MYEF2, Myelin expression factor 2 in Homo sapiens [Q9P2K5] (entries 1 to 221 of 663)

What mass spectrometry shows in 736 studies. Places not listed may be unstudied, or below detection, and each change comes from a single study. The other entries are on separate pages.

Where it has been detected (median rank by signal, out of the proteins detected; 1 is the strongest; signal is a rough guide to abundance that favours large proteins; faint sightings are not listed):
- iPSC-derived neural cells | #220 of 8300 (1 study)
- cortical plate | #130 of 2600 (1 study)
- neurons | #220 of 5800 (1 study)
- double-positive cells | #270 of 5800 (1 study)
- NCI-H660 cells | #350 of 9500 (1 study)
- medulloblastoma tumor | #390 of 8300 (1 study)
- pluripotent stem cell-derived neurons | #280 of 4100 (1 study)
- iPSC-derived neuronal cells | #400 of 7600 (1 study)
- iPSC-derived retinal pigment epithelium | #410 of 7600 (1 study)
- medulloblastoma | #420 of 7700 (2 studies, 370 to 480)
- iPSC-derived dopaminergic neurons | #460 of 8800 (1 study)
- brain organoids (Homo sapiens with Oropouche virus) | #380 of 5200 (1 study)
- induced neurons | #410 of 5900 (5 studies, 140 to 740)
- TT cells | #500 of 8100 (1 study)
- dentate gyrus | #400 of 4900 (1 study)
- cortical organoids | #410 of 4900 (4 studies, 200 to 750)
- ventricular zone | #300 of 2600 (1 study)
- T-ALL cells | #540 of 7500 (1 study)
- LGG275 astrocytoma cells | #480 of 5300 (1 study)
- trophectoderm-like cells | #640 of 8600 (1 study)
- neural stem cells | #630 of 8400 (2 studies, 530 to 740)
- pancreatic neuroendocrine neoplasm | #620 of 7000 (1 study)
- embryoid bodies | #640 of 7200 (1 study)
- SH-SY5Y cells | #650 of 7100 (16 studies, middle half 510 to 1000)
- Purkinje cells | #450 of 3400 (1 study)
- diffuse intrinsic pontine glioma cells | #400 of 2600 (1 study)
- testis | #640 of 5700 (1 study)
- myotubes | #430 of 2500 (1 study)
- SK-N-BE(2) cells (Homo sapiens with Human alphaherpesvirus 3) | #660 of 5600 (1 study)
- Merkel cell carcinoma xenograft tumor (Homo sapiens with Mus musculus) | #930 of 11000 (1 study)
- iPSC-derived astrocytes | #750 of 6800 (4 studies, 360 to 2900)
- stem cell-derived islets | #640 of 4700 (1 study)
- glioma stem cells | #790 of 7000 (3 studies, 560 to 1000)
- cerebral organoids | #690 of 5400 (9 studies, middle half 500 to 730)
- BE(2)-C cells | #700 of 5400 (2 studies, 450 to 950)
- high-grade glioma | #560 of 3500 (2 studies, 200 to 920)
- DKFZ-BT66 cells | #730 of 5700 (1 study)
- MAST109 cells | #900 of 8700 (1 study)
- iPSC-derived astrocytes (Homo sapiens with JC polyomavirus) | #840 of 7600 (1 study)
- GSC456 glioblastoma stem cells | #840 of 7000 (1 study)
- IMR-32 cells | #560 of 3200 (1 study)
- iPSC-derived midbrain progenitor cells | #830 of 6700 (1 study)
- iPSC-derived neurons | #840 of 6800 (6 studies, 290 to 1600)
- midbrain organoids | #700 of 4400 (2 studies, 500 to 910)
- KCNR cells | #1000 of 8700 (1 study)
- frontal lobe | #620 of 3000 (1 study)
- Mast97 cells | #1100 of 8700 (1 study)
- NBL-S cells | #710 of 3900 (1 study)
- VL-17A cells | #890 of 6100 (1 study)
- RC-K8 cells | #1000 of 7800 (1 study)
- cortical neurons | #540 of 2200 (1 study)
- iPSC-derived cortical neurons | #860 of 5500 (2 studies, 720 to 1000)
- DKFZ-BT40 cells | #890 of 5600 (1 study)
- HEK293 Flp-In cells | #1100 of 8400 (1 study)
- retinal pigment epithelium | #1000 of 7100 (1 study)
- Flp-In 293 cells | #1100 of 7700 (1 study)
- hTERT RPE-1 cells | #1000 of 7100 (3 studies, 990 to 1400)
- skeletal muscle organoids | #370 of 920 (1 study)
- PEO1 cells | #970 of 6300 (1 study)
- adrenal gland | #1000 of 6900 (2 studies, 990 to 1100)
- MDA-MB-231-LM2 cells | #930 of 5600 (1 study)
- intestine | #650 of 2600 (1 study)
- tonsil | #920 of 5000 (1 study)
- SK-N-BE(2)-C cells | #890 of 4700 (1 study)
- pheochromocytoma cells | #790 of 3600 (1 study)
- WaGa cells (Homo sapiens with Merkel cell polyomavirus) | #860 of 4200 (1 study)
- NT2 cells | #1000 of 6100 (2 studies, 700 to 1400)
- differentiated neural progenitor cells | #1000 of 5900 (1 study)
- SK-N-SH cells (Homo sapiens with Severe acute respiratory syndrome coronavirus 2) | #920 of 4600 (1 study)
- SK-N-BE(2) cells | #1100 of 6600 (2 studies, 480 to 1700)
- hESC-derived organoids | #1200 of 7200 (1 study)
- neural progenitor cells | #1000 of 5700 (5 studies, 340 to 1200)
- prefrontal cortex | #1300 of 8500 (1 study)
- NB1 cells | #1300 of 8300 (2 studies, 700 to 1800)
- retina | #900 of 4100 (2 studies, 690 to 1100)
- iPSC-derived cardiac cells | #1200 of 6800 (1 study)
- A549-hACE2 cells (Homo sapiens with Severe acute respiratory syndrome coronavirus 2) | #1200 of 6700 (1 study)
- kidney tubulointerstitium | #1200 of 6800 (1 study)
- glioblastoma cells | #1200 of 6800 (4 studies, 470 to 2800)
- A549-hACE2 cells | #1200 of 6700 (1 study)
- Ewing sarcoma cells | #1200 of 7300 (1 study)
- neural retina | #420 of 810 (1 study)
- prostate cancer cells | #1300 of 8400 (2 studies, 1100 to 1600)
- kidney endothelial cells | #1400 of 8500 (1 study)
- HMy2.C1R cells | #1300 of 7700 (1 study)
- 1411H cells | #680 of 2100 (1 study)
- pancreatic duct-like organoids | #1100 of 5200 (2 studies, 1000 to 1100)
- skin tumor | #1200 of 6500 (1 study)
- brainstem organoids | #840 of 3000 (1 study)
- neural stem cell spheroids | #790 of 2600 (1 study)
- KMS-34 cells | #1100 of 4700 (1 study)
- low-grade serous ovarian carcinoma cell lines | #1200 of 5500 (1 study)
- embryonic stem cells | #1300 of 7100 (6 studies, 770 to 2000)
- cardiac endothelial cells | #1400 of 8400 (1 study)
- small airway | #810 of 2600 (1 study)
- stem cell-derived cerebral organoids | #1200 of 5600 (1 study)
- blood outgrowth endothelial cells | #1400 of 8300 (1 study)
- ARPE-19 cells | #1400 of 8300 (1 study)
- SU-DIPGXIII cells | #810 of 2600 (1 study)
- iPSC-derived midbrain dopaminergic neurons | #1300 of 6800 (2 studies, 1300 to 1400)
- OVCAR-3 cells | #1400 of 7300 (3 studies, 920 to 1700)
- induced pluripotent stem cells | #1400 of 7200 (19 studies, middle half 1100 to 1700)
- differentiated SH-SY5Y cells | #590 of 1300 (1 study)
- MKL-1 cells (Homo sapiens with Merkel cell polyomavirus) | #1000 of 3900 (1 study)
- HAP1 cells | #1400 of 7000 (12 studies, middle half 1100 to 1600)
- white matter | #980 of 3600 (3 studies, 830 to 1600)
- T-REx-293 cells | #1400 of 7100 (2 studies)
- HMC3 cells | #1500 of 8100 (2 studies, 800 to 2200)
- PeTa cells | #1000 of 3700 (1 study)
- lung endothelial cells | #1500 of 8500 (1 study)
- DU145 cells | #1300 of 6200 (2 studies, 1200 to 1400)
- H9 embryonic stem cells | #1100 of 4600 (1 study)
- astrocytes (Homo sapiens with Human immunodeficiency virus 1 with Severe acute respiratory syndrome coronavirus 2) | #1300 of 5600 (1 study)
- aortic endothelial cells | #1600 of 8600 (1 study)
- iPSC-derived podocytes | #1000 of 3400 (1 study)
- pluripotent stem cells | #1300 of 5600 (1 study)
- iPSC-derived cardiomyocyte differentiation culture | #1100 of 4400 (1 study)
- SK-N-SH cells | #1000 of 3300 (1 study)
- lung airway cells | #670 of 1500 (1 study)
- A549 cells (Homo sapiens with Severe acute respiratory syndrome coronavirus 2) | #1400 of 6000 (2 studies, 1100 to 1600)
- kidney tubular epithelial cells | #1700 of 9200 (1 study)
- patient-derived glioblastoma cells | #1100 of 4100 (1 study)
- astrocytes (Homo sapiens with Severe acute respiratory syndrome coronavirus 2) | #1300 of 5600 (1 study)
- A549 cells (Homo sapiens with Influenza A virus) | #1700 of 8600 (3 studies, 1300 to 3600)
- 22Rv1 cells | #1300 of 5100 (8 studies, middle half 1200 to 1400)
- HT-1080 cells | #1700 of 8500 (2 studies, 1500 to 1800)
- perirhinal cortex | #1300 of 4900 (1 study)
- brain endothelial cells | #1700 of 8500 (1 study)
- proximal tubular epithelial cells | #1400 of 6400 (1 study)
- Flp-In T-REx 293 cells | #1700 of 8300 (1 study)
- Panc-1 cells | #1500 of 6600 (5 studies, 1100 to 3000)
- endothelial colony forming cells | #1700 of 8300 (1 study)
- glioblastoma tumor | #1100 of 3100 (1 study)
- lung | #1900 of 9800 (2 studies, 1100 to 2600)
- H1688 cells | #880 of 2200 (1 study)
- HK-2 cells | #1300 of 4600 (2 studies, 150 to 2400)
- brain | #1400 of 5100 (3 studies, 240 to 1400)
- breast cell lines | #930 of 2300 (1 study)
- astrocytes | #1400 of 5600 (1 study)
- T47D cells | #1200 of 4300 (8 studies, middle half 1000 to 1500)
- induced hepatocytes | #1500 of 5900 (1 study)
- bone marrow plasma cells | #1400 of 4900 (2 studies, 1300 to 1400)
- iPS cells | #1300 of 4300 (3 studies, 1100 to 2000)
- prostate cancer organoids | #1600 of 7100 (1 study)
- entorhinal cortex | #1400 of 4800 (1 study)
- breast tumor | #1300 of 4600 (5 studies, 730 to 1900)
- cerebellum | #1200 of 3700 (4 studies, 570 to 1800)
- kidney organoids | #1200 of 3800 (2 studies, 1200 to 1300)
- BT-474 cells | #1500 of 5800 (4 studies, 720 to 2500)
- H1299 cells | #1500 of 5900 (2 studies)
- glioblastoma primary cells | #1100 of 3200 (1 study)
- A673 cells | #1500 of 5900 (2 studies, 1300 to 1800)
- COR-L24 cells | #1800 of 8500 (1 study)
- SK-N-SH cells (Homo sapiens with Japanese encephalitis virus) | #1100 of 3200 (1 study)
- SK-N-SH cells (Homo sapiens with West Nile virus) | #1100 of 3200 (1 study)
- Hs 578T cells | #1500 of 5500 (1 study)
- temporal cortex | #1400 of 4800 (2 studies, 1400 to 1500)
- neuroblastoma cells | #1300 of 3800 (1 study)
- kidney tubules | #1400 of 5000 (1 study)
- differentiated neurons | #1200 of 3200 (1 study)
- MCF7 and T47D cells | #1800 of 7400 (1 study)
- sensorimotor cortex | #1200 of 3200 (1 study)
- liver endothelial cells | #1900 of 8400 (1 study)
- glioblastoma stem cells | #1100 of 2900 (2 studies, 1000 to 1300)
- HUVEC | #1800 of 7500 (4 studies, 1500 to 3600)
- RPE1 cells | #1300 of 3800 (4 studies, 880 to 1400)
- HEK293 cells | #1700 of 6800 (34 studies, middle half 1400 to 2300)
- middle temporal gyrus | #1200 of 3200 (1 study)
- Jurkat cells | #1600 of 5900 (18 studies, middle half 1400 to 1900)
- T2 cells | #1500 of 4700 (1 study)
- LNCaP cells | #1700 of 6300 (5 studies, 860 to 3300)
- OV231 cells | #1800 of 7200 (1 study)
- U251 cells | #1600 of 5400 (3 studies, 1400 to 2400)
- UMRC-2 cells | #1100 of 2400 (1 study)
- valve interstitial cells | #1900 of 7600 (1 study)
- HD-MB03 cells | #1400 of 4300 (2 studies, 1100 to 1800)
- iPSC-derived endothelial cells | #1800 of 6700 (1 study)
- hippocampus | #1400 of 4200 (3 studies, 1200 to 2100)
- cancer cell lines | #1900 of 7300 (1 study)
- iPSC-derived myoblasts | #1700 of 5700 (1 study)
- pancreatic islets | #1600 of 4700 (3 studies, 820 to 1700)
- HT-29 cells | #2100 of 8000 (4 studies, 1300 to 3200)
- cerebral cortex | #1700 of 5500 (4 studies, 1500 to 1900)
- HLE-B3 cells | #1600 of 4600 (1 study)
- SeAx cells | #1400 of 3500 (1 study)
- NCI-H929 cells | #2200 of 8500 (1 study)
- mammary xenograft tumor (Homo sapiens with Mus musculus) | #2100 of 8100 (1 study)
- ovarian tumor | #2000 of 7300 (3 studies, 1500 to 3100)
- Ewing sarcoma xenograft tumors (Homo sapiens with Mus musculus) | #1800 of 5600 (1 study)
- HK-2 cells (Homo sapiens with Severe acute respiratory syndrome coronavirus 2) | #1600 of 4300 (1 study)
- iPSC-derived cardiomyocytes | #1900 of 6100 (6 studies, 800 to 2900)
- EA.hy926 cells | #2100 of 7900 (2 studies, 1800 to 2500)
- BT-549 cells | #2000 of 7000 (3 studies, 2000 to 2200)
- CHLA-266 cells | #1300 of 2700 (1 study)
- frontal cortex | #1400 of 3500 (4 studies, 920 to 2600)
- 293T cells (Homo sapiens with Severe acute respiratory syndrome coronavirus 2) | #2100 of 7600 (1 study)
- 293T cells | #2100 of 7600 (1 study)
- tumor | #1900 of 6200 (1 study)
- breast | #1600 of 4200 (2 studies, 1500 to 1700)
- anterior lens capsule | #1800 of 5500 (1 study)
- SU.86.86 cells | #2200 of 7900 (1 study)
- OPM-2 cells | #2300 of 8100 (1 study)
- MCF-7 cells | #1900 of 5600 (24 studies, middle half 1200 to 2400)
- H226 cells | #1400 of 3100 (1 study)
- OVCAR-8 cells | #2000 of 6300 (2 studies, 1500 to 2500)
- NT2-D1 cells | #1800 of 4800 (1 study)
- ovarian clear cell carcinoma cells | #2000 of 6100 (1 study)
- cardiac organoids | #1800 of 5200 (2 studies, 1600 to 2100)
- HPB-ALL cells | #1500 of 3200 (1 study)
- LNCaP-abl cells | #1100 of 1900 (1 study)
- CA1 region of hippocampus | #1900 of 5300 (1 study)
- RPTEC/TERT1 cells | #1500 of 3300 (2 studies, 1300 to 1700)
- MOLT-4 cells | #1900 of 5600 (2 studies, 1400 to 2400)
- telencephalic organoids | #2000 of 5900 (1 study)
- renal proximal tubular epithelial cells (Homo sapiens with BK polyomavirus) | #2300 of 7500 (1 study)
- IMR-90 cells | #2300 of 7500 (1 study)
- Caco-2 cells (Homo sapiens with Severe acute respiratory syndrome coronavirus 2) | #1900 of 5200 (3 studies, 1000 to 3400)
- olfactory bulb | #1400 of 2700 (1 study)
- A549 cells | #2200 of 6700 (20 studies, middle half 1900 to 2400)
- renal proximal tubular epithelial cells | #2300 of 7500 (1 study)
- pancreatic β-like cell spheroids | #1300 of 2400 (1 study)